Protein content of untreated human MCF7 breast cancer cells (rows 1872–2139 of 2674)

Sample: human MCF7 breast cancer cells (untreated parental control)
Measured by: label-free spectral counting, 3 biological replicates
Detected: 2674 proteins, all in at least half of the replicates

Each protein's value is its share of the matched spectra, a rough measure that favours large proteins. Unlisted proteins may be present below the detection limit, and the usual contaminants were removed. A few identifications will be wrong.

Golgin subfamily A member 2 (GOLGA2): 96 ppm; Rho guanine nucleotide exchange factor 16 (ARHGEF16): 96 ppm; Nuclear receptor corepressor 1 (NCOR1): 96 ppm; FUN14 domain-containing protein 2 (FUNDC2): 96 ppm; Ferrochelatase, mitochondrial (FECH): 96 ppm; Scinderin (SCIN): 96 ppm; Phosphatidylinositol transfer protein beta isoform (PITPNB): 96 ppm; Unconventional myosin-Vc (MYO5C): 96 ppm; Mitochondrial fission regulator 1 (MTFR1): 96 ppm; AP-2 complex subunit alpha-2 (AP2A2): 96 ppm; Small ribosomal subunit protein uS11m (MRPS11): 96 ppm; Integrin alpha-2 (ITGA2): 96 ppm; Frizzled-6 (FZD6): 96 ppm; Zinc finger protein 609 (ZNF609): 96 ppm; Serine/threonine-protein phosphatase 5 (PPP5C): 96 ppm; SURP and G-patch domain-containing protein 2 (SUGP2): 96 ppm; Anamorsin (CIAPIN1): 95 ppm; Corrinoid adenosyltransferase MMAB (MMAB): 95 ppm; Acylamino-acid-releasing enzyme (APEH): 95 ppm; Ubiquitin domain-containing protein UBFD1 (UBFD1): 95 ppm; Large ribosomal subunit protein uL4m (MRPL4): 95 ppm; Myocardin-related transcription factor B (MRTFB): 95 ppm; Histone lysine demethylase PHF8 (PHF8): 95 ppm; G patch domain-containing protein 8 (GPATCH8): 95 ppm; Intermembrane lipid transfer protein VPS13C (VPS13C): 95 ppm; Ubiquitin carboxyl-terminal hydrolase 9X (USP9X): 95 ppm; Vacuolar protein sorting-associated protein 4B (VPS4B): 95 ppm; Piezo-type mechanosensitive ion channel component 1 (PIEZO1): 95 ppm.
Calcium-binding protein 39 (CAB39): 95 ppm; Membrane-associated progesterone receptor component 1 (PGRMC1): 95 ppm; Chromobox protein homolog 8 (CBX8): 95 ppm; Mitochondrial fission 1 protein (FIS1): 95 ppm; Synaptotagmin-like protein 4 (SYTL4): 95 ppm; Bromodomain-containing protein 3 (BRD3): 95 ppm; Myomegalin (PDE4DIP): 95 ppm; Protein ERGIC-53 (LMAN1): 95 ppm; Signal transducing adapter molecule 1 (STAM): 95 ppm; Syntaxin-8 (STX8): 95 ppm; Pyruvate dehydrogenase protein X component, mitochondrial (PDHX): 95 ppm; Protein arginine N-methyltransferase 3 (PRMT3): 95 ppm; Nuclear factor related to kappa-B-binding protein (NFRKB): 95 ppm; Abl interactor 1 (ABI1): 95 ppm; Ladinin-1 (LAD1): 95 ppm; Dolichol-phosphate mannosyltransferase subunit 3 (DPM3): 95 ppm; Exonuclease 3'-5' domain-containing protein 2 (EXD2): 95 ppm; Pirin (PIR): 95 ppm; Acyl-CoA-binding domain-containing protein 7 (ACBD7): 95 ppm; CLIP-associating protein 2 (CLASP2): 95 ppm; ATP-dependent RNA helicase DDX55 (DDX55): 95 ppm; Nucleobindin-1 (NUCB1): 93 ppm; ADP-ribosylation factor 3 (ARF3): 93 ppm; ADP-ribosylation factor 1 (ARF1): 93 ppm; Rap1 GTPase-GDP dissociation stimulator 1 (RAP1GDS1): 91 ppm; Nesprin-2 (SYNE2): 91 ppm; Band 4.1-like protein 2 (EPB41L2): 91 ppm; Cytoskeleton-associated protein 2 (CKAP2): 91 ppm.
Sorting nexin-27 (SNX27): 91 ppm; Coiled-coil domain-containing protein 9 (CCDC9): 91 ppm; Zinc finger MYM-type protein 2 (ZMYM2): 91 ppm; EH domain-containing protein 4 (EHD4): 91 ppm; E3 ubiquitin-protein ligase ZNF598 (ZNF598): 91 ppm; Rho-related GTP-binding protein RhoB (RHOB): 91 ppm; Nucleobindin-2 (NUCB2): 89 ppm; Sodium- and chloride-dependent neutral and basic amino acid transporter B(0+) (SLC6A14): 89 ppm; Ly6/PLAUR domain-containing protein 3 (LYPD3): 89 ppm; Biogenesis of lysosome-related organelles complex 1 subunit 5 (BLOC1S5): 89 ppm; E3 ubiquitin-protein ligase RNF126 (RNF126): 89 ppm; RING1 and YY1-binding protein (RYBP): 89 ppm; Integral membrane protein 2B (ITM2B): 89 ppm; Endoplasmic reticulum transmembrane helix translocase (ATP13A1): 89 ppm; Adenylate kinase isoenzyme 1 (AK1): 89 ppm; ER membrane protein complex subunit 3 (EMC3): 89 ppm; Peptidyl-prolyl cis-trans isomerase F, mitochondrial (PPIF): 89 ppm; Plexin-B2 (PLXNB2): 89 ppm; V-type proton ATPase subunit D (ATP6V1D): 89 ppm; Peptidyl-prolyl cis-trans isomerase FKBP11 (FKBP11): 89 ppm; Echinoderm microtubule-associated protein-like 3 (EML3): 89 ppm; Guanine nucleotide-binding protein G(I)/G(S)/G(O) subunit gamma-5 (GNG5): 89 ppm; Glia maturation factor beta (GMFB): 89 ppm; Ceroid-lipofuscinosis neuronal protein 6 (CLN6): 89 ppm; Neurogenic locus notch homolog protein 2 (NOTCH2): 89 ppm; Dynein axonemal assembly factor 5 (DNAAF5): 89 ppm; Oxaloacetate tautomerase FAHD2A, mitochondrial (FAHD2A): 89 ppm; Adenosine 5'-monophosphoramidase HINT3 (HINT3): 89 ppm.
CCAAT/enhancer-binding protein zeta (CEBPZ): 89 ppm; Malectin (MLEC): 89 ppm; Pre-mRNA-splicing factor ATP-dependent RNA helicase DHX16 (DHX16): 89 ppm; Ras-related protein Rab-6D (RAB6D): 89 ppm; UDP-glucose 4-epimerase (GALE): 89 ppm; Tyrosine-protein kinase BAZ1B (BAZ1B): 89 ppm; Brefeldin A-inhibited guanine nucleotide-exchange protein 1 (ARFGEF1): 89 ppm; Elongin-C (ELOC): 89 ppm; Histone deacetylase 2 (HDAC2): 89 ppm; Fibronectin type-III domain-containing protein 3A (FNDC3A): 89 ppm; Phosducin-like protein 3 (PDCL3): 89 ppm; Lymphokine-activated killer T-cell-originated protein kinase (PBK): 89 ppm; Induced myeloid leukemia cell differentiation protein Mcl-1 (MCL1): 89 ppm; Protein numb homolog (NUMB): 89 ppm; Transcription factor AP-2 gamma (TFAP2C): 89 ppm; Importin subunit alpha-7 (KPNA6): 89 ppm; Programmed cell death protein 2 (PDCD2): 89 ppm; Cell death regulator Aven (AVEN): 89 ppm; Cytotoxic granule associated RNA binding protein TIA1 (TIA1): 89 ppm; Bromodomain-containing protein 2 (BRD2): 89 ppm; Rab GTPase-binding effector protein 1 (RABEP1): 89 ppm; Pumilio homolog 1 (PUM1): 89 ppm; Band 4.1-like protein 1 (EPB41L1): 89 ppm; Protein HID1 (HID1): 89 ppm; Protein VAC14 homolog (VAC14): 89 ppm; Mitochondrial import inner membrane translocase subunit Tim8 A (TIMM8A): 89 ppm; ATPase MORC2 (MORC2): 89 ppm; Ras-related C3 botulinum toxin substrate 2 (RAC2): 89 ppm.
Podocalyxin (PODXL): 89 ppm; Putative E3 ubiquitin-protein ligase UBR7 (UBR7): 89 ppm; Tyrosine--tRNA ligase, mitochondrial (YARS2): 89 ppm; Eukaryotic translation initiation factor 6 (EIF6): 89 ppm; tRNA (guanine(26)-N(2))-dimethyltransferase (TRMT1): 89 ppm; Interferon-induced, double-stranded RNA-activated protein kinase (EIF2AK2): 89 ppm; Formin-binding protein 4 (FNBP4): 89 ppm; ATP-dependent RNA helicase DDX18 (DDX18): 89 ppm; Enhancer of mRNA-decapping protein 3 (EDC3): 89 ppm; Testis-specific Y-encoded-like protein 1 (TSPYL1): 89 ppm; tRNA-splicing endonuclease subunit Sen34 (TSEN34): 89 ppm; G patch domain-containing protein 2 (GPATCH2): 89 ppm; Protein transport protein Sec61 subunit beta (SEC61B): 89 ppm; Adipose-secreted signaling protein (ADISSP): 89 ppm; Protein disulfide-isomerase A5 (PDIA5): 89 ppm; Bcl-2-like protein 13 (BCL2L13): 88 ppm; Nucleoporin p54 (NUP54): 88 ppm; Endophilin-A2 (SH3GL1): 88 ppm; Exosome complex component 10 (EXOSC10): 88 ppm; DNA replication licensing factor MCM2 (MCM2): 88 ppm; Large ribosomal subunit protein uL2m (MRPL2): 88 ppm; TGF-beta-activated kinase 1 and MAP3K7-binding protein 1 (TAB1): 88 ppm; Vesicle-trafficking protein SEC22b (SEC22B): 88 ppm; Gamma-aminobutyric acid receptor-associated protein-like 2 (GABARAPL2): 88 ppm; Deoxyribonuclease-2-alpha (DNASE2): 88 ppm; TOX high mobility group box family member 4 (TOX4): 88 ppm; Zinc finger FYVE domain-containing protein 16 (ZFYVE16): 88 ppm; Polypyrimidine tract-binding protein 3 (PTBP3): 88 ppm.
Protein transport protein Sec23B (SEC23B): 88 ppm; Glutaredoxin-related protein 5, mitochondrial (GLRX5): 88 ppm; Exosome complex component RRP40 (EXOSC3): 88 ppm; GRB10-interacting GYF protein 2 (GIGYF2): 88 ppm; Paraspeckle component 1 (PSPC1): 88 ppm; Vitamin K epoxide reductase complex subunit 1-like protein 1 (VKORC1L1): 88 ppm; Protein argonaute-2 (AGO2): 88 ppm; SWI/SNF-related matrix-associated actin-dependent regulator of chromatin subfamily A member 2 (SMARCA2): 88 ppm; Spliceosome-associated protein CWC27 homolog (CWC27): 85 ppm; Desmoglein-2 (DSG2): 85 ppm; CTTNBP2 N-terminal-like protein (CTTNBP2NL): 85 ppm; Protein LSM14 homolog A (LSM14A): 85 ppm; Adipocyte plasma membrane-associated protein (APMAP): 85 ppm; Myelin protein zero-like protein 1 (MPZL1): 85 ppm; Thymosin beta-4 (TMSB4X): 85 ppm; Transcription initiation factor TFIID subunit 6 (TAF6): 83 ppm; Septin-10 (SEPTIN10): 83 ppm; Transportin-3 (TNPO3): 83 ppm; Fanconi anemia group J protein (BRIP1): 83 ppm; Coiled-coil domain-containing protein 43 (CCDC43): 83 ppm; GDP-L-fucose synthase (GFUS): 83 ppm; RUN and FYVE domain-containing protein 1 (RUFY1): 83 ppm; ATP-binding cassette sub-family F member 3 (ABCF3): 83 ppm; Cordon-bleu protein-like 1 (COBLL1): 83 ppm; Serine/threonine-protein phosphatase 6 regulatory subunit 1 (PPP6R1): 83 ppm; Cofilin-2 (CFL2): 83 ppm; CD2-associated protein (CD2AP): 83 ppm; NADPH:adrenodoxin oxidoreductase, mitochondrial (FDXR): 83 ppm.
Regulator of microtubule dynamics protein 1 (RMDN1): 83 ppm; Regulation of nuclear pre-mRNA domain-containing protein 1A (RPRD1A): 82 ppm; Calcium and integrin-binding protein 1 (CIB1): 82 ppm; Ubiquinone biosynthesis O-methyltransferase, mitochondrial (COQ3): 82 ppm; CD9 antigen (CD9): 82 ppm; Zinc finger protein 512 (ZNF512): 82 ppm; Plasma membrane calcium-transporting ATPase 4 (ATP2B4): 82 ppm; Protein kinase C and casein kinase substrate in neurons protein 3 (PACSIN3): 82 ppm; Zinc finger MYM-type protein 3 (ZMYM3): 82 ppm; Replication factor C subunit 2 (RFC2): 82 ppm; UAP56-interacting factor (FYTTD1): 82 ppm; Eukaryotic translation initiation factor 3 subunit K (EIF3K): 82 ppm; Ribosome biogenesis protein WDR12 (WDR12): 82 ppm; Putative endoplasmin-like protein (HSP90B2P): 82 ppm; Carnitine O-palmitoyltransferase 1, liver isoform (CPT1A): 82 ppm; Zinc finger protein ZPR1 (ZPR1): 82 ppm; Ubiquitin-like-conjugating enzyme ATG3 (ATG3): 82 ppm; Ras-related protein Rab-2B (RAB2B): 82 ppm; E3 ubiquitin-protein ligase BRE1A (RNF20): 82 ppm; Ras-related protein Rab-4A (RAB4A): 82 ppm; Kelch domain-containing protein 4 (KLHDC4): 82 ppm; Rab GTPase-activating protein 1 (RABGAP1): 82 ppm; Proteasome subunit beta type-6 (PSMB6): 82 ppm; Translation initiation factor eIF2B subunit alpha (EIF2B1): 82 ppm; Dihydrofolate reductase (DHFR): 82 ppm; Glycogenin-1 (GYG1): 81 ppm; Charged multivesicular body protein 1a (CHMP1A): 81 ppm; V-type proton ATPase catalytic subunit A (ATP6V1A): 81 ppm.
3'(2'),5'-bisphosphate nucleotidase 1 (BPNT1): 81 ppm; Striatin-4 (STRN4): 81 ppm; Bleomycin hydrolase (BLMH): 80 ppm; Myelin expression factor 2 (MYEF2): 80 ppm; Protein Shroom2 (SHROOM2): 80 ppm; Melanoma-associated antigen D1 (MAGED1): 80 ppm; Vacuole membrane protein 1 (VMP1): 79 ppm; Selenoprotein H (SELENOH): 79 ppm; Protein S100-P (S100P): 79 ppm; NudC domain-containing protein 2 (NUDCD2): 79 ppm; E3 ubiquitin-protein ligase listerin (LTN1): 79 ppm; FAST kinase domain-containing protein 2, mitochondrial (FASTKD2): 79 ppm; Malignant T-cell-amplified sequence 1 (MCTS1): 79 ppm; Protein phosphatase 1 regulatory subunit 3D (PPP1R3D): 79 ppm; Uridine 5'-monophosphate synthase (UMPS): 79 ppm; N-alpha-acetyltransferase 50 (NAA50): 79 ppm; Coiled-coil domain-containing protein 117 (CCDC117): 79 ppm; Splicing factor, suppressor of white-apricot homolog (SFSWAP): 79 ppm; BRCA1-A complex subunit RAP80 (UIMC1): 79 ppm; Disintegrin and metalloproteinase domain-containing protein 9 (ADAM9): 79 ppm; Paired amphipathic helix protein Sin3a (SIN3A): 79 ppm; Zinc finger CCCH domain-containing protein 13 (ZC3H13): 79 ppm; V-type proton ATPase subunit F (ATP6V1F): 79 ppm; Dual specificity mitogen-activated protein kinase kinase 4 (MAP2K4): 79 ppm; Eukaryotic translation initiation factor 3 subunit D (EIF3D): 79 ppm; MAP7 domain-containing protein 1 (MAP7D1): 79 ppm; Phospholysine phosphohistidine inorganic pyrophosphate phosphatase (LHPP): 79 ppm; Solute carrier family 35 member E1 (SLC35E1): 79 ppm.
DNA repair protein XRCC4 (XRCC4): 79 ppm; SH3 domain-containing kinase-binding protein 1 (SH3KBP1): 79 ppm; GPALPP motifs-containing protein 1 (GPALPP1): 79 ppm; NADH dehydrogenase [ubiquinone] 1 alpha subcomplex subunit 6 (NDUFA6): 79 ppm; Junctophilin-1 (JPH1): 79 ppm; ADP-ribosylation factor-like protein 6-interacting protein 4 (ARL6IP4): 79 ppm; Myosin regulatory light chain 12B (MYL12B): 79 ppm; E3 ubiquitin-protein ligase UBR3 (UBR3): 79 ppm; Adenosylhomocysteinase 3 (AHCYL2): 79 ppm; Nuclear autoantigen Sp-100 (SP100): 79 ppm; Dihydropyrimidinase-related protein 5 (DPYSL5): 79 ppm; Gem-associated protein 2 (GEMIN2): 79 ppm; Zinc finger and BTB domain-containing protein 7A (ZBTB7A): 79 ppm; Cyclic AMP-dependent transcription factor ATF-7 (ATF7): 79 ppm; Charged multivesicular body protein 2b (CHMP2B): 79 ppm; Huntingtin-interacting protein 1 (HIP1): 79 ppm; COUP transcription factor 2 (NR2F2): 79 ppm; Dihydropteridine reductase (QDPR): 79 ppm; Calcium/calmodulin-dependent protein kinase type II subunit delta (CAMK2D): 79 ppm; High mobility group nucleosome-binding domain-containing protein 3 (HMGN3): 79 ppm; Arf-GAP domain and FG repeat-containing protein 1 (AGFG1): 79 ppm; Tyrosine-protein kinase ABL1 (ABL1): 79 ppm; Disintegrin and metalloproteinase domain-containing protein 15 (ADAM15): 79 ppm; Nucleoporin Nup43 (NUP43): 78 ppm; Copper transport protein ATOX1 (ATOX1): 78 ppm; 7SK snRNA methylphosphate capping enzyme (MEPCE): 78 ppm; Cdc42 effector protein 4 (CDC42EP4): 78 ppm; TOM1-like protein 2 (TOM1L2): 78 ppm.
Exportin-5 (XPO5): 78 ppm; Dystroglycan 1 (DAG1): 78 ppm; Metastasis-associated protein MTA3 (MTA3): 78 ppm; Small ribosomal subunit protein mS29 (DAP3): 78 ppm; Chromatin target of PRMT1 protein (CHTOP): 78 ppm; Midkine (MDK): 73 ppm; Tumor susceptibility gene 101 protein (TSG101): 73 ppm; Glutathione S-transferase LANCL1 (LANCL1): 73 ppm; RNA-binding protein 33 (RBM33): 73 ppm; Glycylpeptide N-tetradecanoyltransferase 1 (NMT1): 73 ppm; GrpE protein homolog 1, mitochondrial (GRPEL1): 73 ppm; Histone-lysine N-methyltransferase EZH2 (EZH2): 73 ppm; Plexin-D1 (PLXND1): 73 ppm; Peptide-N(4)-(N-acetyl-beta-glucosaminyl)asparagine amidase (NGLY1): 73 ppm; DNA-directed RNA polymerase I subunit RPA1 (POLR1A): 73 ppm; Glypican-6 (GPC6): 73 ppm.